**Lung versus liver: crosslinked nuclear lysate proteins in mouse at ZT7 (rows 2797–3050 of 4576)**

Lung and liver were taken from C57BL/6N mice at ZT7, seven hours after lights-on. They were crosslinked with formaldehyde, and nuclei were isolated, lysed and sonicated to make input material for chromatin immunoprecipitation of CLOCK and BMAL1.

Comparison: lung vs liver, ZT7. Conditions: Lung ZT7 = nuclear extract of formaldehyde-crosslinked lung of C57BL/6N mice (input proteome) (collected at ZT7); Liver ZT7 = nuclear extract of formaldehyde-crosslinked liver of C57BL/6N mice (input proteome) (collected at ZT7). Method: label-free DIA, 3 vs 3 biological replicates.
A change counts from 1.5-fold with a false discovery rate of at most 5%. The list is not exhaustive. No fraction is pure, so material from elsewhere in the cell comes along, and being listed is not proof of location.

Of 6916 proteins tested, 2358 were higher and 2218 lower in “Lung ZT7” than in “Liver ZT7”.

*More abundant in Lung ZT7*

| gene name | fold | replicates agreeing |
| --- | --- | --- |
| Prkce | 2.9× | 3/3 |
| Cybb | 2.9× | 3/3 |
| Prkaca | 2.9× | 3/3 |
| Akt1 | 2.9× | 3/3 |
| Cxadr | 2.9× | 3/3 |
| Apoh | 2.9× | 3/3 |
| Git2 | 2.9× | 3/3 |
| Hpse | 2.9× | 3/3 |
| Igf2bp2 | 2.9× | 3/3 |
| Clip1 | 2.9× | 3/3 |
| Igkv1-110 | 2.9× | 3/3 |
| Ube2l6 | 2.9× | 3/3 |
| Nmd3 | 2.9× | 2/2 |
| Stk3 | 2.9× | 3/3 |
| Tpd52l2 | 2.9× | 3/3 |
| Nck1 | 2.9× | 3/3 |
| Agfg1 | 2.9× | 3/3 |
| Cnnm4 | 2.9× | 3/3 |
| Dnajc9 | 2.9× | 3/3 |
| Rabgap1l | 2.9× | 3/3 |
| Cfi | 2.9× | 3/3 |
| Rraga | 2.9× | 3/3 |
| Gna12 | 2.9× | 3/3 |
| Prkcz | 2.9× | 3/3 |
| Myo5b | 2.9× | 3/3 |
| Flot1 | 2.9× | 3/3 |
| Tiprl | 2.9× | 3/3 |
| Klc2 | 2.9× | 3/3 |
| Syne2 | 2.9× | 3/3 |
| Celf2 | 2.9× | 3/3 |
| Lnpk | 2.8× | 3/3 |
| Nudt18 | 2.8× | 3/3 |
| Isg15 | 2.8× | 3/3 |
| Appl1 | 2.8× | 3/3 |
| Ppp1cb | 2.8× | 3/3 |
| Tjp1 | 2.8× | 3/3 |
| Cnp | 2.8× | 3/3 |
| Dvl2 | 2.8× | 3/3 |
| Agap1 | 2.8× | 3/3 |
| Ampd3 | 2.8× | 3/3 |
| Cds2 | 2.8× | 3/3 |
| Rab33b | 2.8× | 3/3 |
| Borcs6 | 2.8× | 3/3 |
| Pcdh1 | 2.8× | 3/3 |
| Tmppe | 2.8× | 3/3 |
| Scrn2 | 2.8× | 3/3 |
| Gdpgp1 | 2.8× | 3/3 |
| Snx1 | 2.8× | 3/3 |
| Sri | 2.8× | 3/3 |
| Plxnd1 | 2.8× | 3/3 |
| Mcpt4 | 2.8× | 3/3 |
| Emd | 2.8× | 3/3 |
| B2m | 2.8× | 3/3 |
| Ncf2 | 2.8× | 3/3 |
| Bak1 | 2.8× | 3/3 |
| Tap2 | 2.8× | 3/3 |
| Erap1 | 2.8× | 3/3 |
| Cdk17 | 2.8× | 3/3 |
| Tns2 | 2.8× | 3/3 |
| Arl6ip5 | 2.8× | 3/3 |
| Dnajb4 | 2.8× | 3/3 |
| Anxa7 | 2.8× | 3/3 |
| Mtch1 | 2.8× | 3/3 |
| Siae | 2.8× | 3/3 |
| Ndufv2 | 2.8× | 3/3 |
| Crtc3 | 2.8× | 3/3 |
| Pfdn5 | 2.8× | 3/3 |
| Tjp2 | 2.8× | 3/3 |
| Sh3tc1 | 2.8× | 3/3 |
| Slc25a51 | 2.8× | 3/3 |
| Stk10 | 2.8× | 3/3 |
| Clns1a | 2.8× | 3/3 |
| Stk39 | 2.8× | 3/3 |
| Stoml2 | 2.7× | 3/3 |
| Anks1a | 2.7× | 3/3 |
| Myl6b | 2.7× | 3/3 |
| Ywhag | 2.7× | 3/3 |
| Pgm3 | 2.7× | 3/3 |
| Ptpra | 2.7× | 3/3 |
| Nlrx1 | 2.7× | 3/3 |
| Sptan1 | 2.7× | 3/3 |
| Arf2 | 2.7× | 3/3 |
| Bpnt2 | 2.7× | 3/3 |
| Grk2 | 2.7× | 3/3 |
| Rbp1 | 2.7× | 3/3 |
| Sec14l1 | 2.7× | 3/3 |
| Limd2 | 2.7× | 3/3 |
| Ripk3 | 2.7× | 3/3 |
| Vdac1 | 2.7× | 3/3 |
| Tfrc | 2.7× | 3/3 |
| Dip2a | 2.7× | 3/3 |
| Hspg2 | 2.7× | 3/3 |
| Nucb1 | 2.7× | 3/3 |
| Arpc5 | 2.7× | 3/3 |
| Garre1 | 2.7× | 3/3 |
| Nfkb1 | 2.7× | 3/3 |
| Ctbp2 | 2.7× | 3/3 |
| Tnxb | 2.7× | 3/3 |
| Nasp | 2.7× | 3/3 |
| Ogfod1 | 2.7× | 3/3 |
| Dock1 | 2.7× | 3/3 |
| Borcs5 | 2.7× | 3/3 |
| Rhoa | 2.7× | 3/3 |
| Dip2b | 2.7× | 3/3 |
| Ppp1cc | 2.7× | 3/3 |
| Dgkz | 2.7× | 3/3 |
| Casp2 | 2.7× | 3/3 |
| Cab39l | 2.7× | 3/3 |
| Atp6ap2 | 2.7× | 3/3 |
| Ranbp3 | 2.7× | 3/3 |
| Cyth1 | 2.7× | 3/3 |
| Arhgap23 | 2.7× | 3/3 |
| Itgal | 2.7× | 3/3 |
| Mark2 | 2.7× | 3/3 |
| Cyfip1 | 2.7× | 3/3 |
| Trnt1 | 2.7× | 3/3 |
| Jup | 2.7× | 3/3 |
| Ptp4a2 | 2.7× | 3/3 |
| Akr1b7 | 2.7× | 3/3 |
| Map1lc3b | 2.7× | 3/3 |
| Inpp5b | 2.6× | 3/3 |
| Pacsin2 | 2.6× | 3/3 |
| Efhd2 | 2.6× | 3/3 |
| Vbp1 | 2.6× | 3/3 |
| Tsr2 | 2.6× | 3/3 |
| Nrm | 2.6× | 3/3 |
| Rhbdf2 | 2.6× | 3/3 |

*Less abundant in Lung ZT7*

| gene | fold | replicates agreeing |
| --- | --- | --- |
| Nupl2 | 2.4× | 3/3 |
| Acot8 | 2.4× | 3/3 |
| Ecd | 2.4× | 3/3 |
| Naglu | 2.4× | 3/3 |
| Eif2b2 | 2.4× | 3/3 |
| Chd1 | 2.4× | 3/3 |
| Exosc3 | 2.4× | 3/3 |
| Rmdn1 | 2.4× | 3/3 |
| Rrp9 | 2.4× | 3/3 |
| Atp13a1 | 2.4× | 3/3 |
| Glyr1 | 2.4× | 3/3 |
| Stat2 | 2.4× | 3/3 |
| Cyp39a1 | 2.4× | 3/3 |
| Urod | 2.4× | 3/3 |
| Wapl | 2.4× | 3/3 |
| Stat5a | 2.4× | 3/3 |
| Slc20a2 | 2.4× | 2/2 |
| Nktr | 2.4× | 3/3 |
| Ctnnbl1 | 2.4× | 3/3 |
| Zhx2 | 2.4× | 3/3 |
| Tmem256 | 2.4× | 3/3 |
| Snu13 | 2.4× | 3/3 |
| Cdk9 | 2.4× | 3/3 |
| Optn | 2.4× | 3/3 |
| Hsd17b12 | 2.4× | 3/3 |
| Znf326 | 2.4× | 3/3 |
| Cyb5a | 2.4× | 3/3 |
| Mrpl15 | 2.4× | 3/3 |
| Lrrc41 | 2.4× | 3/3 |
| Slu7 | 2.4× | 3/3 |
| Znf771 | 2.4× | 3/3 |
| Rbm28 | 2.4× | 3/3 |
| Frem1 | 2.4× | 3/3 |
| Rbmxl1 | 2.4× | 3/3 |
| Apof | 2.4× | 3/3 |
| Lap3 | 2.4× | 3/3 |
| Zhx1 | 2.4× | 3/3 |
| Ubxn4 | 2.4× | 3/3 |
| Mrpl14 | 2.4× | 3/3 |
| Klhl25 | 2.4× | 3/3 |
| Pa2g4 | 2.4× | 3/3 |
| Ufsp2 | 2.4× | 3/3 |
| Caprin1 | 2.4× | 3/3 |
| Ints4 | 2.4× | 3/3 |
| Upf2 | 2.4× | 3/3 |
| Cbll1 | 2.4× | 3/3 |
| Ints7 | 2.4× | 3/3 |
| Cdc73 | 2.4× | 3/3 |
| Ctsb | 2.4× | 3/3 |
| Ifit1 | 2.4× | 3/3 |
| Nup133 | 2.4× | 3/3 |
| Slc35e1 | 2.4× | 3/3 |
| Hspb8 | 2.4× | 3/3 |
| Dhrs1 | 2.4× | 3/3 |
| Snrpa1 | 2.4× | 3/3 |
| Serf2 | 2.4× | 3/3 |
| RTRAF | 2.3× | 3/3 |
| Acsl5 | 2.3× | 3/3 |
| Dhrsx | 2.3× | 3/3 |
| Sap18 | 2.3× | 3/3 |
| Cradd | 2.3× | 3/3 |
| Ccs | 2.3× | 3/3 |
| Dcaf1 | 2.3× | 3/3 |
| Mrps18b | 2.3× | 3/3 |
| Mcm3ap | 2.3× | 2/2 |
| Tcerg1 | 2.3× | 3/3 |
| Usp39 | 2.3× | 3/3 |
| Exosc1 | 2.3× | 3/3 |
| Man2b1 | 2.3× | 3/3 |
| Eif4a3 | 2.3× | 3/3 |
| Gatad2a | 2.3× | 3/3 |
| Dhrs3 | 2.3× | 3/3 |
| Trmu | 2.3× | 3/3 |
| Exosc4 | 2.3× | 3/3 |
| Lias | 2.3× | 3/3 |
| Abcf1 | 2.3× | 3/3 |
| Ccnl1 | 2.3× | 3/3 |
| Med16 | 2.3× | 3/3 |
| Nup85 | 2.3× | 3/3 |
| Chd2 | 2.3× | 3/3 |
| Lrpprc | 2.3× | 3/3 |
| Pop4 | 2.3× | 3/3 |
| Nsmce4a | 2.3× | 3/3 |
| Camsap3 | 2.3× | 3/3 |
| Tasor | 2.3× | 3/3 |
| Mrpl50 | 2.3× | 3/3 |
| Cdk12 | 2.3× | 3/3 |
| Ascc1 | 2.3× | 3/3 |
| Luc7l3 | 2.3× | 3/3 |
| Tmcc1 | 2.3× | 3/3 |
| Bud13 | 2.3× | 3/3 |
| Gtf2h2 | 2.3× | 3/3 |
| Fars2 | 2.3× | 3/3 |
| Prr3 | 2.3× | 2/2 |
| Snrnp70 | 2.3× | 3/3 |
| Dhfr | 2.3× | 3/3 |
| Mtch2 | 2.3× | 3/3 |
| Vps72 | 2.3× | 3/3 |
| Kat8 | 2.3× | 3/3 |
| Cox19 | 2.3× | 2/2 |
| Lmnb2 | 2.3× | 3/3 |
| Cpsf1 | 2.3× | 3/3 |
| Cdk13 | 2.3× | 3/3 |
| Pphln1 | 2.3× | 3/3 |
| Mbl2 | 2.3× | 3/3 |
| Rnf169 | 2.3× | 2/2 |
| Rbm39 | 2.3× | 3/3 |
| Emc7 | 2.3× | 3/3 |
| Srrt | 2.3× | 3/3 |
| Rbm12b2 | 2.3× | 3/3 |
| Atg2a | 2.3× | 3/3 |
| Thoc5 | 2.3× | 3/3 |
| Gpatch1 | 2.3× | 3/3 |
| Vars1 | 2.3× | 3/3 |
| Eif3b | 2.3× | 3/3 |
| Mmut | 2.3× | 3/3 |
| Ncl | 2.3× | 3/3 |
| Sos1 | 2.3× | 3/3 |
| Abcf3 | 2.3× | 3/3 |
| Pgrmc1 | 2.3× | 3/3 |
| Mrpl58 | 2.3× | 3/3 |
| Chuk | 2.3× | 3/3 |
| Nob1 | 2.3× | 3/3 |
| Safb | 2.3× | 3/3 |
| Ppip5k2 | 2.3× | 3/3 |
| Irgm1 | 2.3× | 3/3 |
| Tut7 | 2.3× | 3/3 |